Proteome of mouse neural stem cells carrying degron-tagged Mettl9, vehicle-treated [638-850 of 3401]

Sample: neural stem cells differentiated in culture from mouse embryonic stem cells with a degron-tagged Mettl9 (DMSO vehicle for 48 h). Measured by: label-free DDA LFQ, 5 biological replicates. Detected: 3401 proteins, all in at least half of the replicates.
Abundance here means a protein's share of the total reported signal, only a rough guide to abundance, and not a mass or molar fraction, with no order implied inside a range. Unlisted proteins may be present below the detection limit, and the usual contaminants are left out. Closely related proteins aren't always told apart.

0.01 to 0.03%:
- Abcf1 [Q6P542]
- Abracl [Q4KML4]
- Actr3 [Q99JY9]
- Aimp1 [P31230]
- Ap1b1 [O35643]
- Ap2a1 [P17426]
- Api5 [O35841]
- Aprt [P08030]
- Arf5 [P84084]
- Arglu1 [Q3UL36]
- Arpc3 [Q9JM76]
- Atp1a1 [Q8VDN2]
- Atp6v1e1 [P50518]
- Atxn2l [Q7TQH0]
- Bcat1 [P24288]
- Bzw1 [Q9CQC6]
- Cad [B2RQC6]
- Cap2 [Q9CYT6]
- Capza2 [P47754]
- Carhsp1 [Q9CR86]
- Casp3 [P70677]
- Cbr1 [P48758]
- Cdh2 [P15116]
- Cdk1 [P11440]
- Cfdp1 [O88271]
- Chchd3 [Q9CRB9]
- Ciapin1 [Q8WTY4]
- Ckap4 [Q8BMK4]
- Clic4 [Q9QYB1]
- Cnpy2 [Q9QXT0]
- Copb1 [Q9JIF7]
- Copb2 [O55029]
- Cops3 [O88543]
- Coro1c [Q9WUM4]
- Cox5b [P19536]
- Cox6a1 [P43024]
- Cpsf6 [Q6NVF9]
- Csde1 [Q91W50]
- Csnk2a1 [Q60737]
- Csnk2b [P67871]
- Cstb [Q62426]
- Ctps1 [P70698]
- Cyb5a [P56395]
- Cyp51a1 [Q8K0C4]
- Cyth4/Tmf1 [Q80YW0]
- Ddah2 [Q99LD8]
- Ddost [O54734]
- Ddx42 [Q810A7]
- Dhfr [P00375]
- Dhx15 [O35286]
- Dlat [Q8BMF4]
- Dld [O08749]
- Dnajc8 [Q6NZB0]
- Dnajc9 [Q91WN1]
- Dnmt1 [P13864]
- Dnmt3b [O88509]
- Dpysl4 [O35098]
- Dync1h1 [Q9JHU4]
- Edf1 [Q9JMG1]
- Eif3m [Q99JX4]
- Eif5 [P59325]
- Eloc [P83940]
- Epb41 [P48193]
- Ermp1 [Q3UVK0]
- Ezr [P26040]
- Fads2 [Q9Z0R9]
- Fat1 [F2Z4A3]
- Fis1 [Q9CQ92]
- Gnai2 [P08752]
- Got1 [P05201]
- Gpd2 [Q64521]
- Gspt1 [Q8R050]
- H1-0 [P10922]
- Hat1 [Q8BY71]
- Hcfc1 [Q61191]
- Hdac1 [O09106]
- Hdlbp [Q8VDJ3]
- Hsd17b12 [O70503]
- Hsph1 [Q61699]
- Hyou1 [Q9JKR6]
- Idh3a [Q9D6R2]
- Igf2bp2 [Q5SF07]
- Ilf2 [Q9CXY6]
- Immt [Q8CAQ8]
- Impact [O55091]
- Ina [P46660]
- Ipo7 [Q9EPL8]
- Ipo9 [Q91YE6]
- Jpt1 [P97825]
- Kpna4 [O35343]
- Lamtor3 [O88653]
- Lars1 [Q8BMJ2]
- Lasp1 [Q61792]
- Lig1 [P37913]
- Lman1 [Q9D0F3]
- Lmnb2 [P21619]
- Lrpprc [Q6PB66]
- Lsm8 [Q6ZWM4]
- Luc7l3 [Q5SUF2]
- Macroh2a2 [Q8CCK0]
- Mbd3 [Q9Z2D8]
- Mre11 [Q61216]
- Mta2 [Q9R190]
- Mtap [Q9CQ65]
- Mthfd1l [Q3V3R1]
- Mtpn [P62774]
- Myh9 [Q8VDD5]
- Nampt [Q99KQ4]
- Nap1l4 [Q78ZA7]
- Ncapd2 [Q8K2Z4]
- Nherf1 [P70441]
- Nipsnap1 [O55125]
- Nmt1 [O70310]
- Nop56 [Q9D6Z1]
- Nop58 [Q6DFW4]
- Nsd2 [Q8BVE8]
- Nsun2 [Q1HFZ0]
- Otub1 [Q7TQI3]
- Pafah1b3 [Q61205]
- Pak2 [Q8CIN4]
- Parp1 [P11103]
- Pdcd5 [P56812]
- Pfas [Q5SUR0]
- Pfdn1 [Q9CWM4]
- Pfdn5 [Q9WU28]
- Phgdh [Q61753]
- Pin4 [Q9CWW6]
- Plaa [P27612]
- Plcg1 [Q62077]
- Plin3 [Q9DBG5]
- Plrg1 [Q922V4]
- Pls3 [Q99K51]
- Polr2h [Q923G2]
- Ppp2r2a [Q6P1F6]
- Ppp4r2 [Q0VGB7]
- Prmt5 [Q8CIG8]
- Prom1 [O54990]
- Prp4k [Q61136]
- Prpf6 [Q91YR7]
- Psma6 [Q9QUM9]
- Psmb3 [Q9R1P1]
- Psme3 [P61290]
- Ptbp2 [Q91Z31]
- Ptms [Q9D0J8]
- Puf60 [Q3UEB3]
- Qars1 [Q8BML9]
- Rab8a [P55258]
- Rac2/Rac1/Rac3 [Q05144]
- Ranbp2 [Q9ERU9]
- Rangap1 [P46061]
- Rbm25 [B2RY56]
- Rbm33 [Q9CXK9]
- Rcc1 [Q8VE37]
- Reep5 [Q60870]
- Rpl36 [P47964]
- Rtcb [Q99LF4]
- Rtn1 [Q7M6W1]
- Ruvbl2 [Q9WTM5]
- Sacs [Q9JLC8]
- Sap18 [O55128]
- Sars1 [P26638]
- Scd2 [P13011]
- Sec61a1 [P61620]
- Septin11 [Q8C1B7]
- Septin9 [Q80UG5]
- Serpinh1 [P19324]
- Sf3a1 [Q8K4Z5]
- Sf3a3 [Q9D554]
- Sf3b1 [Q99NB9]
- Sf3b2 [Q3UJB0]
- Sf3b3 [Q921M3]
- Sf3b5 [Q923D4]
- Sgta [Q8BJU0]
- Sh3bgrl [Q9JJU8]
- Sh3bgrl3 [Q91VW3]
- Slc2a3 [P32037]
- Sms [P97355]
- Snrpa1 [P57784]
- Snrpe [P62305]
- Snu13 [Q9D0T1]
- Snx1 [Q9WV80]
- Sptan1 [P16546]
- Srcap [A0A087WNX7]
- Srrt [Q99MR6]
- Srsf11 [Q3UIX4]
- Ssrp1 [Q08943]
- Stoml2 [Q99JB2]
- Suclg1 [Q9WUM5]
- Supt16h [Q920B9]
- Tars1 [Q9D0R2]
- Tfam [P40630]
- Thrap3 [Q569Z6]
- Timm13 [P62075]
- Tnks1bp1 [P58871]
- Tpd52l2 [Q9CYZ2]
- Tpm1 [P58771]
- Tpp2 [Q64514]
- Tsn [Q62348]
- Tuba1a/Tuba3a [P68369]
- Txndc5 [Q91W90]
- Txnrd1 [Q9JMH6]
- Ube2k [P61087]
- Ube2m [P61082]
- Ubqln1 [Q8R317]
- Ubxn1 [Q922Y1]
- Umps [P13439]
- Uqcrb [Q9D855]
- Usp5 [P56399]
- Vamp3/Vamp2 [P63024]
- Vbp1 [P61759]
- Wdr77 [Q99J09]
- Yars1 [Q91WQ3]
- Ykt6 [Q9CQW1]